atpE – ATP synthase epsilon chain, chloroplastic, Triticum aestivum [P69443]

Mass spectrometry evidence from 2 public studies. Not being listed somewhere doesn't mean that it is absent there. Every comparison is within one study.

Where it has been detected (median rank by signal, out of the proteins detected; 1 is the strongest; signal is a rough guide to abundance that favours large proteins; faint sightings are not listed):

leaf; rank 970 of 4100 (1 study)

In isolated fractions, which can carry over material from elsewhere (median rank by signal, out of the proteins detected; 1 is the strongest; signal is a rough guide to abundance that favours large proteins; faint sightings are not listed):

leaf, chloroplasts; rank 35 of 550 (1 study)

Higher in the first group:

drought (20% PEG-6000, 8 days) vs control — leaves of hydroponically grown wheat seedlings (cultivar Leningradskaya 6) — 1.4× (n=3)